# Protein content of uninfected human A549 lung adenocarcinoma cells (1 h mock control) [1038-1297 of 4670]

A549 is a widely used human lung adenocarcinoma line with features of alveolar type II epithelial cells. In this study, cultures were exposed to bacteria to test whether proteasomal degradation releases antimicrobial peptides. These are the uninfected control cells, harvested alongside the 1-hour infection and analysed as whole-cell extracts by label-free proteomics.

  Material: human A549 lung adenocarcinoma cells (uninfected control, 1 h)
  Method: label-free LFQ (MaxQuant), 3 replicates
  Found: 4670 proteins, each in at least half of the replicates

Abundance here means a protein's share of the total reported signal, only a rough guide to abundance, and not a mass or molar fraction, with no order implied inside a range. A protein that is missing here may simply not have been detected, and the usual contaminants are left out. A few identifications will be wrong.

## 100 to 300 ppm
{"gene": "AAAS", "description": "Aladin"}
{"gene": "ACP1", "description": "Low molecular weight phosphotyrosine protein phosphatase"}
{"gene": "ALCAM", "description": "CD166 antigen"}
{"gene": "ANKFY1", "description": "Rabankyrin-5"}
{"gene": "AP2A2", "description": "AP-2 complex subunit alpha-2"}
{"gene": "ASNS", "description": "Asparagine synthetase [glutamine-hydrolyzing]"}
{"gene": "ATXN2L", "description": "Ataxin-2-like protein"}
{"gene": "BAG6", "description": "Large proline-rich protein BAG6"}
{"gene": "BOLA2", "description": "BolA-like protein 2"}
{"gene": "BOP1", "description": "Ribosome biogenesis protein BOP1"}
{"gene": "BZW2", "description": "eIF5-mimic protein 1"}
{"gene": "CCAR1", "description": "Cell division cycle and apoptosis regulator protein 1"}
{"gene": "CDC5L", "description": "Cell division cycle 5-like protein"}
{"gene": "CFL2", "description": "Cofilin-2"}
{"gene": "CLIP1", "description": "CAP-Gly domain-containing linker protein 1"}
{"gene": "CMPK1", "description": "UMP-CMP kinase"}
{"gene": "CPLX2", "description": "Complexin-2"}
{"gene": "CPNE1", "description": "Copine-1"}
{"gene": "CPOX", "description": "Oxygen-dependent coproporphyrinogen-III oxidase, mitochondrial"}
{"gene": "CPSF6", "description": "Cleavage and polyadenylation specificity factor subunit 6"}
{"gene": "CSNK2B", "description": "Casein kinase II subunit beta"}
{"gene": "CSTB", "description": "Cystatin-B"}
{"gene": "CUL4B", "description": "Cullin-4B"}
{"gene": "DAZAP1", "description": "DAZ-associated protein 1"}
{"gene": "DBNL", "description": "Drebrin-like protein"}
{"gene": "DDX23", "description": "Probable ATP-dependent RNA helicase DDX23"}
{"gene": "DHRS7", "description": "Dehydrogenase/reductase SDR family member 7"}
{"gene": "DHX29", "description": "ATP-dependent RNA helicase DHX29"}
{"gene": "DHX30", "description": "ATP-dependent RNA helicase DHX30"}
{"gene": "DIAPH1", "description": "Protein diaphanous homolog 1"}
{"gene": "DLAT", "description": "Dihydrolipoyllysine-residue acetyltransferase component of pyruvate dehydrogenase complex, mitochondrial"}
{"gene": "DNAJA2", "description": "DnaJ homolog subfamily A member 2"}
{"gene": "DNAJC9", "description": "DnaJ homolog subfamily C member 9"}
{"gene": "DNM2", "description": "Dynamin-2"}
{"gene": "DRG1", "description": "Developmentally-regulated GTP-binding protein 1"}
{"gene": "EPB41L2", "description": "Band 4.1-like protein 2"}
{"gene": "ERMP1", "description": "Endoplasmic reticulum metallopeptidase 1"}
{"gene": "G3BP2", "description": "Ras GTPase-activating protein-binding protein 2"}
{"gene": "GALNT2", "description": "Polypeptide N-acetylgalactosaminyltransferase 2"}
{"gene": "GBE1", "description": "1,4-alpha-glucan-branching enzyme"}
{"gene": "GNAS", "description": "Guanine nucleotide-binding protein G(s) subunit alpha isoforms short"}
{"gene": "GNPDA1", "description": "Glucosamine-6-phosphate deaminase 1"}
{"gene": "GOLGB1", "description": "Golgin subfamily B member 1"}
{"gene": "GTF3C1", "description": "General transcription factor 3C polypeptide 1"}
{"gene": "HDAC1", "description": "Histone deacetylase 1"}
{"gene": "HDHD5", "description": "Haloacid dehalogenase-like hydrolase domain-containing 5"}
{"gene": "ILK", "description": "Scaffold protein ILK"}
{"gene": "KLC1", "description": "Kinesin light chain 1"}
{"gene": "KNTC1", "description": "Kinetochore-associated protein 1"}
{"gene": "LPP", "description": "Lipoma-preferred partner"}
{"gene": "MAGOHB", "description": "Protein mago nashi homolog 2"}
{"gene": "ME2", "description": "NAD-dependent malic enzyme, mitochondrial"}
{"gene": "MESD", "description": "LRP chaperone MESD"}
{"gene": "MID1", "description": "E3 ubiquitin-protein ligase Midline-1"}
{"gene": "MRPS22", "description": "Small ribosomal subunit protein mS22"}
{"gene": "MYG1", "description": "MYG1 exonuclease"}
{"gene": "NCAPG", "description": "Condensin complex subunit 3"}
{"gene": "NDUFA8", "description": "NADH dehydrogenase [ubiquinone] 1 alpha subcomplex subunit 8"}
{"gene": "NDUFAF1", "description": "Complex I intermediate-associated protein 30, mitochondrial"}
{"gene": "NT5C2", "description": "Cytosolic purine 5'-nucleotidase"}
{"gene": "NUCB1", "description": "Nucleobindin-1"}
{"gene": "NUP133", "description": "Nuclear pore complex protein Nup133"}
{"gene": "NUP160", "description": "Nuclear pore complex protein Nup160"}
{"gene": "NUP210", "description": "Nuclear pore membrane glycoprotein 210"}
{"gene": "NUP214", "description": "Nuclear pore complex protein Nup214"}
{"gene": "NUP98", "description": "Nuclear pore complex protein Nup98-Nup96"}
{"gene": "PABPC4", "description": "Polyadenylate-binding protein 4"}
{"gene": "PABPN1", "description": "Polyadenylate-binding protein 2"}
{"gene": "PAK2", "description": "Serine/threonine-protein kinase PAK 2"}
{"gene": "PALLD", "description": "Palladin"}
{"gene": "PDAP1", "description": "28 kDa heat- and acid-stable phosphoprotein"}
{"gene": "PELP1", "description": "Proline-, glutamic acid- and leucine-rich protein 1"}
{"gene": "PFKM", "description": "ATP-dependent 6-phosphofructokinase, muscle type"}
{"gene": "PGRMC2", "description": "Membrane-associated progesterone receptor component 2"}
{"gene": "PLA2G4A", "description": "Cytosolic phospholipase A2"}
{"gene": "PLAA", "description": "Phospholipase A-2-activating protein"}
{"gene": "PLS1", "description": "Plastin-1"}
{"gene": "PMM2", "description": "Phosphomannomutase 2"}
{"gene": "PPA2", "description": "Inorganic pyrophosphatase 2, mitochondrial"}
{"gene": "PRPF6", "description": "Pre-mRNA-processing factor 6"}
{"gene": "PSMB2", "description": "Proteasome subunit beta type-2"}
{"gene": "PSMD8", "description": "26S proteasome non-ATPase regulatory subunit 8"}
{"gene": "RBBP4", "description": "Histone-binding protein RBBP4"}
{"gene": "RBM8A", "description": "RNA-binding protein 8A"}
{"gene": "RO60", "description": "RNA-binding protein RO60"}
{"gene": "RPL37A", "description": "Large ribosomal subunit protein eL43"}
{"gene": "RPS27L", "description": "Ribosomal protein eS27-like"}
{"gene": "RTN3", "description": "Reticulon-3"}
{"gene": "SARNP", "description": "SAP domain-containing ribonucleoprotein"}
{"gene": "SART3", "description": "Spliceosome associated factor 3, U4/U6 recycling protein"}
{"gene": "SCP2", "description": "Sterol carrier protein 2"}
{"gene": "SHMT1", "description": "Serine hydroxymethyltransferase, cytosolic"}
{"gene": "SLC2A1", "description": "Solute carrier family 2, facilitated glucose transporter member 1"}
{"gene": "SNRNP40", "description": "U5 small nuclear ribonucleoprotein 40 kDa protein"}
{"gene": "SNX6", "description": "Sorting nexin-6"}
{"gene": "SRP14", "description": "Signal recognition particle 14 kDa protein"}
{"gene": "SRSF9", "description": "Serine/arginine-rich splicing factor 9"}
{"gene": "SUGT1", "description": "Protein SGT1 homolog"}
{"gene": "TBCE", "description": "Tubulin-specific chaperone E"}
{"gene": "THOC2", "description": "THO complex subunit 2"}
{"gene": "TKFC", "description": "Triokinase/FMN cyclase"}
{"gene": "TM9SF2", "description": "Transmembrane 9 superfamily member 2"}
{"gene": "TNPO3", "description": "Transportin-3"}
{"gene": "TRA2B", "description": "Transformer-2 protein homolog beta"}
{"gene": "TRIP13", "description": "Pachytene checkpoint protein 2 homolog"}
{"gene": "TSR1", "description": "Pre-rRNA-processing protein TSR1 homolog"}
{"gene": "TTN", "description": "Titin"}
{"gene": "UBE2V2", "description": "Ubiquitin-conjugating enzyme E2 variant 2"}
{"gene": "UBTF", "description": "Nucleolar transcription factor 1"}
{"gene": "UFD1", "description": "Ubiquitin recognition factor in ER-associated degradation protein 1"}
{"gene": "UNC45A", "description": "Protein unc-45 homolog A"}
{"gene": "USP39", "description": "Ubiquitin carboxyl-terminal hydrolase 39"}
{"gene": "UTP14A", "description": "U3 small nucleolar RNA-associated protein 14 homolog A"}
{"gene": "UTP20", "description": "Small subunit processome component 20 homolog"}
{"gene": "VPS29", "description": "Vacuolar protein sorting-associated protein 29"}
{"gene": "WDR12", "description": "Ribosome biogenesis protein WDR12"}
{"gene": "WDR36", "description": "WD repeat-containing protein 36"}
{"gene": "XPOT", "description": "Exportin-T"}
{"gene": "ZFR", "description": "Zinc finger RNA-binding protein"}
{"gene": "ZYX", "description": "Zyxin"}

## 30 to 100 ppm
{"gene": "ABCC3", "protein": "ATP-binding cassette sub-family C member 3"}
{"gene": "ACOT1/ACOT2", "protein": "Acyl-coenzyme A thioesterase 1"}
{"gene": "ACSL4", "protein": "Long-chain-fatty-acid--CoA ligase 4"}
{"gene": "ADAM10", "protein": "Disintegrin and metalloproteinase domain-containing protein 10"}
{"gene": "ADSL", "protein": "Adenylosuccinate lyase"}
{"gene": "AHCYL1", "protein": "S-adenosylhomocysteine hydrolase-like protein 1"}
{"gene": "AIMP2", "protein": "Aminoacyl tRNA synthase complex-interacting multifunctional protein 2"}
{"gene": "AK2", "protein": "Adenylate kinase 2, mitochondrial"}
{"gene": "APEH", "protein": "Acylamino-acid-releasing enzyme"}
{"gene": "ARHGEF1", "protein": "Rho guanine nucleotide exchange factor 1"}
{"gene": "ARL8B", "protein": "ADP-ribosylation factor-like protein 8B"}
{"gene": "ATP1B1", "protein": "Sodium/potassium-transporting ATPase subunit beta-1"}
{"gene": "BCLAF1", "protein": "Bcl-2-associated transcription factor 1"}
{"gene": "BLMH", "protein": "Bleomycin hydrolase"}
{"gene": "CLINT1", "protein": "Clathrin interactor 1"}
{"gene": "CNPY2", "protein": "Protein canopy homolog 2"}
{"gene": "COMT", "protein": "Catechol O-methyltransferase"}
{"gene": "COPS2", "protein": "COP9 signalosome complex subunit 2"}
{"gene": "COPS5", "protein": "COP9 signalosome complex subunit 5"}
{"gene": "COPS6", "protein": "COP9 signalosome complex subunit 6"}
{"gene": "COX5A", "protein": "Cytochrome c oxidase subunit 5A, mitochondrial"}
{"gene": "CPT1A", "protein": "Carnitine O-palmitoyltransferase 1, liver isoform"}
{"gene": "CRK", "protein": "Adapter molecule crk"}
{"gene": "CROCC", "protein": "Rootletin"}
{"gene": "CSNK2A2", "protein": "Casein kinase II subunit alpha'"}
{"gene": "CTBP2", "protein": "C-terminal-binding protein 2"}
{"gene": "CTNNB1", "protein": "Catenin beta-1"}
{"gene": "CUL1", "protein": "Cullin-1"}
{"gene": "CYP24A1", "protein": "1,25-dihydroxyvitamin D(3) 24-hydroxylase, mitochondrial"}
{"gene": "DDX24", "protein": "ATP-dependent RNA helicase DDX24"}
{"gene": "DDX47", "protein": "Probable ATP-dependent RNA helicase DDX47"}
{"gene": "DECR1", "protein": "2,4-dienoyl-CoA reductase [(3E)-enoyl-CoA-producing], mitochondrial"}
{"gene": "DNAAF5", "protein": "Dynein axonemal assembly factor 5"}
{"gene": "DNMT1", "protein": "DNA (cytosine-5)-methyltransferase 1"}
{"gene": "EFHD2", "protein": "EF-hand domain-containing protein D2"}
{"gene": "EFL1", "protein": "Elongation factor-like GTPase 1"}
{"gene": "EIF1AX", "protein": "Eukaryotic translation initiation factor 1A, X-chromosomal"}
{"gene": "EIF3J", "protein": "Eukaryotic translation initiation factor 3 subunit J"}
{"gene": "EIF4E", "protein": "Eukaryotic translation initiation factor 4E"}
{"gene": "ELP1", "protein": "Elongator complex protein 1"}
{"gene": "EPS8L2", "protein": "Epidermal growth factor receptor kinase substrate 8-like protein 2"}
{"gene": "ERLIN2", "protein": "Erlin-2"}
{"gene": "ESYT2", "protein": "Extended synaptotagmin-2"}
{"gene": "EXOC4", "protein": "Exocyst complex component 4"}
{"gene": "GALE", "protein": "UDP-glucose 4-epimerase"}
{"gene": "GALK1", "protein": "Galactokinase"}
{"gene": "GBF1", "protein": "Golgi-specific brefeldin A-resistance guanine nucleotide exchange factor 1"}
{"gene": "GET3", "protein": "ATPase GET3"}
{"gene": "GRSF1", "protein": "G-rich sequence factor 1"}
{"gene": "GRWD1", "protein": "Glutamate-rich WD repeat-containing protein 1"}
{"gene": "H1-3", "protein": "Histone H1.3"}
{"gene": "HECTD1", "protein": "E3 ubiquitin-protein ligase HECTD1"}
{"gene": "HSPBP1", "protein": "Hsp70-binding protein 1"}
{"gene": "IL18", "protein": "Interleukin-18"}
{"gene": "ITGB6", "protein": "Integrin beta-6"}
{"gene": "JPT1", "protein": "Jupiter microtubule associated homolog 1"}
{"gene": "LAMP1", "protein": "Lysosome-associated membrane glycoprotein 1"}
{"gene": "LBR", "protein": "Delta(14)-sterol reductase LBR"}
{"gene": "LIG1", "protein": "DNA ligase 1"}
{"gene": "MAGED2", "protein": "Melanoma-associated antigen D2"}
{"gene": "MAP2K2", "protein": "Dual specificity mitogen-activated protein kinase kinase 2"}
{"gene": "MAT2B", "protein": "Methionine adenosyltransferase 2 subunit beta"}
{"gene": "MCCC2", "protein": "Methylcrotonoyl-CoA carboxylase beta chain, mitochondrial"}
{"gene": "MCTS1", "protein": "Malignant T-cell-amplified sequence 1"}
{"gene": "METAP1", "protein": "Methionine aminopeptidase 1"}
{"gene": "METTL13", "protein": "eEF1A lysine and N-terminal methyltransferase"}
{"gene": "MYDGF", "protein": "Myeloid-derived growth factor"}
{"gene": "NCLN", "protein": "BOS complex subunit NCLN"}
{"gene": "NDUFA10", "protein": "NADH dehydrogenase [ubiquinone] 1 alpha subcomplex subunit 10, mitochondrial"}
{"gene": "NDUFS3", "protein": "NADH dehydrogenase [ubiquinone] iron-sulfur protein 3, mitochondrial"}
{"gene": "NHERF1", "protein": "Na(+)/H(+) exchange regulatory cofactor NHE-RF1"}
{"gene": "NOC2L", "protein": "Nucleolar complex protein 2 homolog"}
{"gene": "NOL11", "protein": "Nucleolar protein 11"}
{"gene": "NPM3", "protein": "Nucleoplasmin-3"}
{"gene": "NUP107", "protein": "Nuclear pore complex protein Nup107"}
{"gene": "OPA1", "protein": "Dynamin-like GTPase OPA1, mitochondrial"}
{"gene": "PACSIN2", "protein": "Protein kinase C and casein kinase substrate in neurons protein 2"}
{"gene": "PAFAH1B2", "protein": "Platelet-activating factor acetylhydrolase IB subunit alpha2"}
{"gene": "PCBD1", "protein": "Pterin-4-alpha-carbinolamine dehydratase"}
{"gene": "PDS5A", "protein": "Sister chromatid cohesion protein PDS5 homolog A"}
{"gene": "PGAM5", "protein": "Serine/threonine-protein phosphatase PGAM5, mitochondrial"}
{"gene": "PGRMC1", "protein": "Membrane-associated progesterone receptor component 1"}
{"gene": "POLD1", "protein": "DNA polymerase delta catalytic subunit"}
{"gene": "PPP1CB", "protein": "Serine/threonine-protein phosphatase PP1-beta catalytic subunit"}
{"gene": "PPP5C", "protein": "Serine/threonine-protein phosphatase 5"}
{"gene": "PRKAR1A", "protein": "cAMP-dependent protein kinase type I-alpha regulatory subunit"}
{"gene": "PRPF40A", "protein": "Pre-mRNA-processing factor 40 homolog A"}
{"gene": "PRPSAP2", "protein": "Phosphoribosyl pyrophosphate synthase-associated protein 2"}
{"gene": "PRRC2C", "protein": "Protein PRRC2C"}
{"gene": "PSAP", "protein": "Prosaposin"}
{"gene": "PSPC1", "protein": "Paraspeckle component 1"}
{"gene": "PTCD3", "protein": "Small ribosomal subunit protein mS39"}
{"gene": "PTPN11", "protein": "Tyrosine-protein phosphatase non-receptor type 11"}
{"gene": "PTRH2", "protein": "Peptidyl-tRNA hydrolase 2, mitochondrial"}
{"gene": "PYCR1", "protein": "Pyrroline-5-carboxylate reductase 1, mitochondrial"}
{"gene": "RBM12", "protein": "RNA-binding protein 12"}
{"gene": "RBM3", "protein": "RNA-binding protein 3"}
{"gene": "RHEB", "protein": "GTP-binding protein Rheb"}
{"gene": "RPLP1", "protein": "Large ribosomal subunit protein P1"}
{"gene": "RRAS", "protein": "Ras-related protein R-Ras"}
{"gene": "SAR1B", "protein": "Small COPII coat GTPase SAR1B"}
{"gene": "SART1", "protein": "U4/U6.U5 tri-snRNP-associated protein 1"}
{"gene": "SBDS", "protein": "Ribosome maturation protein SBDS"}
{"gene": "SCRN1", "protein": "Secernin-1"}
{"gene": "SDHB", "protein": "Succinate dehydrogenase [ubiquinone] iron-sulfur subunit, mitochondrial"}
{"gene": "SKIC8", "protein": "Superkiller complex protein 8"}
{"gene": "SLC25A1", "protein": "Tricarboxylate transport protein, mitochondrial"}
{"gene": "SLC25A10", "protein": "Mitochondrial dicarboxylate carrier"}
{"gene": "SLC25A24", "protein": "Mitochondrial adenyl nucleotide antiporter SLC25A24"}
{"gene": "SLK", "protein": "STE20-like serine/threonine-protein kinase"}
{"gene": "SMAD3", "protein": "Mothers against decapentaplegic homolog 3"}
{"gene": "SMS", "protein": "Spermine synthase"}
{"gene": "SNRPA", "protein": "U1 small nuclear ribonucleoprotein A"}
{"gene": "SNRPA1", "protein": "U2 small nuclear ribonucleoprotein A'"}
{"gene": "SNW1", "protein": "SNW domain-containing protein 1"}
{"gene": "SNX2", "protein": "Sorting nexin-2"}
{"gene": "SNX5", "protein": "Sorting nexin-5"}
{"gene": "SSR1", "protein": "Translocon-associated protein subunit alpha"}
{"gene": "SSR4", "protein": "Translocon-associated protein subunit delta"}
{"gene": "STAU1", "protein": "Double-stranded RNA-binding protein Staufen homolog 1"}
{"gene": "STT3A", "protein": "Dolichyl-diphosphooligosaccharide--protein glycosyltransferase subunit STT3A"}
{"gene": "SUCLA2", "protein": "Succinate--CoA ligase [ADP-forming] subunit beta, mitochondrial"}
{"gene": "SUMO2", "protein": "Small ubiquitin-related modifier 2"}
{"gene": "TBCD", "protein": "Tubulin-specific chaperone D"}
{"gene": "TBL3", "protein": "Transducin beta-like protein 3"}
{"gene": "TIAL1", "protein": "Nucleolysin TIAR"}
{"gene": "TM9SF3", "protein": "Transmembrane 9 superfamily member 3"}
{"gene": "TMED2", "protein": "Transmembrane emp24 domain-containing protein 2"}
{"gene": "TOR1AIP1", "protein": "Torsin-1A-interacting protein 1"}
{"gene": "TPD52", "protein": "Tumor protein D52"}
{"gene": "TRMT10C", "protein": "tRNA methyltransferase 10 homolog C"}
{"gene": "TST", "protein": "Thiosulfate sulfurtransferase"}
{"gene": "TUBB2B", "protein": "Tubulin beta-2B chain"}
{"gene": "U2SURP", "protein": "U2 snRNP-associated SURP motif-containing protein"}
{"gene": "USP10", "protein": "Ubiquitin carboxyl-terminal hydrolase 10"}
{"gene": "VAPB", "protein": "Vesicle-associated membrane protein-associated protein B/C"}
{"gene": "WDR3", "protein": "WD repeat-containing protein 3"}
{"gene": "YBX3", "protein": "Y-box-binding protein 3"}
{"gene": "YLPM1", "protein": "YLP motif-containing protein 1"}
{"gene": "ZMPSTE24", "protein": "CAAX prenyl protease 1 homolog"}